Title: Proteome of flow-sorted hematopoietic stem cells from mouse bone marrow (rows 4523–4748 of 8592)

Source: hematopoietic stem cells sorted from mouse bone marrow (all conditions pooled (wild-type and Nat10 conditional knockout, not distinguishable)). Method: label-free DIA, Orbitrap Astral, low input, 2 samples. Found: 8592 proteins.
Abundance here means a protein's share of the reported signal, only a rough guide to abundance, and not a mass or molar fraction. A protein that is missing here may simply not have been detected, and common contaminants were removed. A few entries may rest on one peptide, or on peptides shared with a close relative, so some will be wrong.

Bdh1 (D-beta-hydroxybutyrate dehydrogenase, mitochondrial): 25 ppm; Nqo2 (Ribosyldihydronicotinamide dehydrogenase [quinone]): 25 ppm; Sco1 (Protein SCO1 homolog, mitochondrial): 25 ppm; Tmed1 (Transmembrane emp24 domain-containing protein 1): 25 ppm; Abca3 (Phospholipid-transporting ATPase ABCA3): 25 ppm; Clcn4 (H(+)/Cl(-) exchange transporter 4): 24 ppm; Polr2i (DNA-directed RNA polymerase II subunit RPB9): 24 ppm; Gpihbp1 (Glycosylphosphatidylinositol-anchored high density lipoprotein-binding protein 1): 24 ppm; Rbm19 (Probable RNA-binding protein 19): 24 ppm; Ttyh3 (Protein tweety homolog 3): 24 ppm; Fxr2 (RNA-binding protein FXR2): 24 ppm; Nanp (N-acylneuraminate-9-phosphatase): 24 ppm; Serpina1d (Alpha-1-antitrypsin 1-4): 24 ppm; Cdk8 (Cyclin-dependent kinase 8): 24 ppm; Gcc2 (GRIP and coiled-coil domain-containing protein 2): 24 ppm; Pik3r4 (Phosphoinositide 3-kinase regulatory subunit 4): 24 ppm; Eif4enif1 (Eukaryotic translation initiation factor 4E transporter): 24 ppm; Rassf5 (Ras association domain-containing protein 5): 24 ppm; Gopc (Golgi-associated PDZ and coiled-coil motif-containing protein): 24 ppm; Med8 (Mediator of RNA polymerase II transcription subunit 8): 24 ppm; Phf12 (PHD finger protein 12): 24 ppm; Gpr89 (Golgi pH regulator): 24 ppm; Pdzd8 (PDZ domain-containing protein 8): 24 ppm; Cbx8 (Chromobox protein homolog 8): 24 ppm; Slc38a5 (Sodium-coupled neutral amino acid transporter 5): 24 ppm; Pigw (Glucosaminyl-phosphatidylinositol-acyltransferase PIGW): 24 ppm; Iah1 (Isoamyl acetate-hydrolyzing esterase 1 homolog): 24 ppm; Chst2 (Carbohydrate sulfotransferase 2): 24 ppm; Cdca7l (Cell division cycle-associated 7-like protein): 24 ppm; Selenom (Selenoprotein M): 24 ppm.
Mmp9 (Matrix metalloproteinase-9): 24 ppm; Slc1a5 (Neutral amino acid transporter B(0)): 24 ppm; Med31 (Mediator of RNA polymerase II transcription subunit 31): 24 ppm; Trpc6 (Short transient receptor potential channel 6): 24 ppm; Clec10a (C-type lectin domain family 10 member A): 24 ppm; Dcun1d5 (DCN1-like protein 5): 24 ppm; Spart (Spartin): 24 ppm; Hs1bp3 (HCLS1-binding protein 3): 24 ppm; Atg5 (Autophagy protein 5): 24 ppm; Miga2 (Mitoguardin 2): 24 ppm; Arid4a (AT-rich interactive domain-containing protein 4A): 24 ppm; Tk2 (Thymidine kinase 2, mitochondrial): 24 ppm; Cd300lg (CMRF35-like molecule 9): 24 ppm; Tfdp1 (Transcription factor Dp-1): 24 ppm; Gulp1 (PTB domain-containing engulfment adapter protein 1): 24 ppm; Mapk8 (Mitogen-activated protein kinase 8): 24 ppm; Cog5 (Conserved oligomeric Golgi complex subunit 5): 24 ppm; Txndc15 (Thioredoxin domain-containing protein 15): 24 ppm; Ehbp1l1 (EH domain-binding protein 1-like protein 1): 24 ppm; Eif2b1 (Translation initiation factor eIF2B subunit alpha): 24 ppm; Galnt7 (N-acetylgalactosaminyltransferase 7): 24 ppm; Znf706 (Zinc finger protein 706): 24 ppm; Nif3l1 (NIF3-like protein 1): 24 ppm; Mpi (Mannose-6-phosphate isomerase): 24 ppm; Ntpcr (Cancer-related nucleoside-triphosphatase homolog): 24 ppm; Bok (Bcl-2-related ovarian killer protein): 24 ppm; Snip1 (Smad nuclear-interacting protein 1): 24 ppm; Dipk2a (Divergent protein kinase domain 2A): 24 ppm; Nsun5 (28S rRNA (cytosine-C(5))-methyltransferase): 24 ppm; Commd5 (COMM domain-containing protein 5): 24 ppm.
Saraf (Store-operated calcium entry-associated regulatory factor): 24 ppm; Shc1 (SHC-transforming protein 1): 24 ppm; Abhd6 (Monoacylglycerol lipase ABHD6): 24 ppm; Fnbp1l (Formin-binding protein 1-like): 24 ppm; Rptor (Regulatory-associated protein of mTOR): 24 ppm; Alg14 (UDP-N-acetylglucosamine transferase subunit ALG14): 24 ppm; Cep350 (Centrosome-associated protein 350): 24 ppm; Echdc2 (Enoyl-CoA hydratase domain-containing protein 2, mitochondrial): 24 ppm; Rtp4 (Receptor-transporting protein 4): 24 ppm; Bin1 (Myc box-dependent-interacting protein 1): 24 ppm; Mef2d (Myocyte-specific enhancer factor 2D): 24 ppm; Faim (Fas apoptotic inhibitory molecule 1): 24 ppm; Gss (Glutathione synthetase): 24 ppm; Mon1b (Vacuolar fusion protein MON1 homolog B): 24 ppm; Grb10 (Growth factor receptor-bound protein 10): 24 ppm; Taf9 (Transcription initiation factor TFIID subunit 9): 24 ppm; Map2k4 (Dual specificity mitogen-activated protein kinase kinase 4): 24 ppm; Rnf126 (E3 ubiquitin-protein ligase RNF126): 24 ppm; Shroom2 (Protein Shroom2): 24 ppm; Rilpl2 (RILP-like protein 2): 24 ppm; Rcn2 (Reticulocalbin-2): 24 ppm; Zfyve1 (Zinc finger FYVE domain-containing protein 1): 24 ppm; Tbc1d22a (TBC1 domain family member 22A): 24 ppm; Nhsl2 (NHS-like protein 2): 24 ppm; Nudt14 (Uridine diphosphate glucose pyrophosphatase NUDT14): 24 ppm; Tln2 (Talin-2): 24 ppm; Ssna1 (Microtubule nucleation factor SSNA1): 24 ppm; Fat4 (Protocadherin Fat 4): 24 ppm; Kif15 (Kinesin-like protein KIF15): 24 ppm; Kif3b (Kinesin-like protein KIF3B): 24 ppm.
Ptx3 (Pentraxin-related protein PTX3): 24 ppm; Gstt3 (Glutathione S-transferase theta-3): 24 ppm; Hras (GTPase HRas): 24 ppm; Limch1 (LIM and calponin homology domains-containing protein 1): 24 ppm; Zgpat (Zinc finger CCCH-type with G patch domain-containing protein): 24 ppm; Ccnt1 (Cyclin-T1): 24 ppm; Znf143 (Zinc finger protein 143): 24 ppm; Scamp5 (Secretory carrier-associated membrane protein 5): 24 ppm; Golga7 (Golgin subfamily A member 7): 24 ppm; Susd2 (Sushi domain-containing protein 2): 24 ppm; Gla (Alpha-galactosidase A): 24 ppm; Arid4b (AT-rich interactive domain-containing protein 4B): 24 ppm; Ube2j2 (Ubiquitin-conjugating enzyme E2 J2): 24 ppm; Srpk2 (SRSF protein kinase 2): 24 ppm; Mix23 (Protein MIX23): 24 ppm; Nab2 (NGFI-A-binding protein 2): 23 ppm; COA4 (Cytochrome c oxidase assembly factor 4 homolog, mitochondrial): 23 ppm; Gramd4 (GRAM domain-containing protein 4): 23 ppm; Prrc1 (Protein PRRC1): 23 ppm; Hax1 (HCLS1-associated protein X-1): 23 ppm; Cxxc5 (CXXC-type zinc finger protein 5): 23 ppm; Txnrd3 (Thioredoxin reductase 3): 23 ppm; Catsperd (Cation channel sperm-associated auxiliary subunit delta): 23 ppm; Rmdn2 (Regulator of microtubule dynamics protein 2): 23 ppm; Zcchc10 (Zinc finger CCHC domain-containing protein 10): 23 ppm; Htt (Huntingtin): 23 ppm; Kifbp (KIF-binding protein): 23 ppm; Uqcc5 (Ubiquinol-cytochrome c reductase complex assembly factor 5): 23 ppm; Lpxn (Leupaxin): 23 ppm; Alg11 (GDP-Man:Man(3)GlcNAc(2)-PP-Dol alpha-1,2-mannosyltransferase): 23 ppm.
Mtfp1 (Mitochondrial fission process protein 1): 23 ppm; Akt1s1 (Proline-rich AKT1 substrate 1): 23 ppm; Parp2 (Poly [ADP-ribose] polymerase 2): 23 ppm; Mfsd8 (Major facilitator superfamily domain-containing protein 8): 23 ppm; DSCC1 (Sister chromatid cohesion protein DCC1): 23 ppm; Txndc11 (Thioredoxin domain-containing protein 11): 23 ppm; Ppm1h (Protein phosphatase 1H): 23 ppm; Muc13 (Mucin-13): 23 ppm; Ncf2 (Neutrophil cytosol factor 2): 23 ppm; Znf106 (Zinc finger protein 106): 23 ppm; Mrpl42 (Large ribosomal subunit protein mL42): 23 ppm; Fgd5 (FYVE, RhoGEF and PH domain-containing protein 5): 23 ppm; Prkab1 (5'-AMP-activated protein kinase subunit beta-1): 23 ppm; Abca7 (ATP-binding cassette sub-family A member 7): 23 ppm; Ezh1 (Histone-lysine N-methyltransferase EZH1): 23 ppm; Ldlrap1 (Low density lipoprotein receptor adapter protein 1): 23 ppm; Pinx1 (PIN2/TERF1-interacting telomerase inhibitor 1): 23 ppm; Riok3 (Serine/threonine-protein kinase RIO3): 23 ppm; Slc35a3 (UDP-N-acetylglucosamine transporter): 23 ppm; Med30 (Mediator of RNA polymerase II transcription subunit 30): 23 ppm; Myh6 (Myosin-6): 23 ppm; Mlf2 (Myeloid leukemia factor 2): 23 ppm; Ankrd11 (Ankyrin repeat domain-containing protein 11): 23 ppm; Aldh1a2 (Retinal dehydrogenase 2): 23 ppm; Hdac3 (Histone deacetylase 3): 23 ppm; Aoc3 (Amine oxidase [copper-containing] 3): 23 ppm; Prkd3 (Serine/threonine-protein kinase D3): 23 ppm; Abhd4 ((Lyso)-N-acylphosphatidylethanolamine lipase): 23 ppm; Rnf220 (E3 ubiquitin-protein ligase Rnf220): 23 ppm; Plekha2 (Pleckstrin homology domain-containing family A member 2): 23 ppm.
Ncoa6 (Nuclear receptor coactivator 6): 23 ppm; Dst (Dystonin): 23 ppm; Zfand2b (AN1-type zinc finger protein 2B): 23 ppm; Ugdh (UDP-glucose 6-dehydrogenase): 23 ppm; Rsrc2 (Arginine/serine-rich coiled-coil protein 2): 23 ppm; Lepr (Leptin receptor): 23 ppm; Zbtb44 (Zinc finger and BTB domain-containing protein 44): 23 ppm; Thap11 (THAP domain-containing protein 11): 23 ppm; Pxdn (Peroxidasin homolog): 23 ppm; Agap1 (Arf-GAP with GTPase, ANK repeat and PH domain-containing protein 1): 23 ppm; Dym (Dymeclin): 23 ppm; Dynll1 (Dynein light chain 1, cytoplasmic): 23 ppm; Gtpbp8 (GTP-binding protein 8): 23 ppm; Gba2 (Non-lysosomal glucosylceramidase): 23 ppm; Dok2 (Docking protein 2): 23 ppm; Ptrh2 (Peptidyl-tRNA hydrolase 2, mitochondrial): 23 ppm; Cracd (Capping protein-inhibiting regulator of actin dynamics): 23 ppm; Hprt1 (Hypoxanthine-guanine phosphoribosyltransferase): 23 ppm; Ubr2 (E3 ubiquitin-protein ligase UBR2): 23 ppm; Ctu2 (Cytoplasmic tRNA 2-thiolation protein 2): 23 ppm; Abcd2 (ATP-binding cassette sub-family D member 2): 23 ppm; Vamp3 (Vesicle-associated membrane protein 3): 23 ppm; Znf414 (Zinc finger protein 414): 23 ppm; Stx11 (Syntaxin-11): 23 ppm; Dgcr8 (Microprocessor complex subunit DGCR8): 23 ppm; Fchsd2 (F-BAR and double SH3 domains protein 2): 23 ppm; Rcbtb2 (RCC1 and BTB domain-containing protein 2): 23 ppm; Madd (MAP kinase-activating death domain protein): 23 ppm; Deptor (DEP domain-containing mTOR-interacting protein): 23 ppm; Jmjd1c (Probable JmjC domain-containing histone demethylation protein 2C): 23 ppm.
Gnpda2 (Glucosamine-6-phosphate deaminase 2): 23 ppm; Orc5 (Origin recognition complex subunit 5): 23 ppm; Ascc2 (Activating signal cointegrator 1 complex subunit 2): 23 ppm; Mettl9 (Protein-L-histidine N-pros-methyltransferase): 23 ppm; Atp11a (Phospholipid-transporting ATPase IH): 23 ppm; Ss18 (Protein SSXT): 23 ppm; Robo4 (Roundabout homolog 4): 23 ppm; L3mbtl3 (Lethal(3)malignant brain tumor-like protein 3): 23 ppm; Wdr74 (WD repeat-containing protein 74): 23 ppm; Cst3 (Cystatin-C): 23 ppm; Gtf3c6 (General transcription factor 3C polypeptide 6): 23 ppm; Cep112 (Centrosomal protein of 112 kDa): 23 ppm; Spin1 (Spindlin-1): 23 ppm; Map3k20 (Mitogen-activated protein kinase kinase kinase 20): 23 ppm; Slco2a1 (Solute carrier organic anion transporter family member 2A1): 23 ppm; Sike1 (Suppressor of IKBKE 1): 23 ppm; Ube2h (Ubiquitin-conjugating enzyme E2 H): 23 ppm; Alg8 (Dolichyl pyrophosphate Glc1Man9GlcNAc2 alpha-1,3-glucosyltransferase): 23 ppm; Pcyt2 (Ethanolamine-phosphate cytidylyltransferase): 23 ppm; Unc45a (Protein unc-45 homolog A): 23 ppm; Cxadr (Coxsackievirus and adenovirus receptor homolog): 23 ppm; C2cd5 (C2 domain-containing protein 5): 23 ppm; Adck1 (AarF domain-containing protein kinase 1): 23 ppm; Slirp (SRA stem-loop-interacting RNA-binding protein, mitochondrial): 23 ppm; Slc35a2 (UDP-galactose translocator): 23 ppm; Ncaph (Condensin complex subunit 2): 23 ppm; Ubl7 (Ubiquitin-like protein 7): 23 ppm; Mgat4b (Alpha-1,3-mannosyl-glycoprotein 4-beta-N-acetylglucosaminyltransferase B): 23 ppm; Ring1 (E3 ubiquitin-protein ligase RING1): 23 ppm; Szrd1 (SUZ RNA-binding domain-containing): 22 ppm.
Ndst1 (Bifunctional heparan sulfate N-deacetylase/N-sulfotransferase 1): 22 ppm; Crtc3 (CREB-regulated transcription coactivator 3): 22 ppm; Cetn2 (Centrin-2): 22 ppm; Cul7 (Cullin-7): 22 ppm; Chd1l (Chromodomain-helicase-DNA-binding protein 1-like): 22 ppm; Ctsk (Cathepsin K): 22 ppm; Fyco1 (FYVE and coiled-coil domain-containing protein 1): 22 ppm; Vipas39 (Spermatogenesis-defective protein 39 homolog): 22 ppm; Bloc1s1 (Biogenesis of lysosome-related organelles complex 1 subunit 1): 22 ppm; Slc49a4 (Solute carrier family 49 member 4): 22 ppm; Gnao1 (Guanine nucleotide-binding protein G(o) subunit alpha): 22 ppm; Cwc25 (Pre-mRNA-splicing factor CWC25 homolog): 22 ppm; Smarcal1 (SWI/SNF-related matrix-associated actin-dependent regulator of chromatin subfamily A-like protein 1): 22 ppm; Fads3 (Fatty acid desaturase 3): 22 ppm; Ube2a (Ubiquitin-conjugating enzyme E2 A): 22 ppm; Prpf40b (Pre-mRNA-processing factor 40 homolog B): 22 ppm.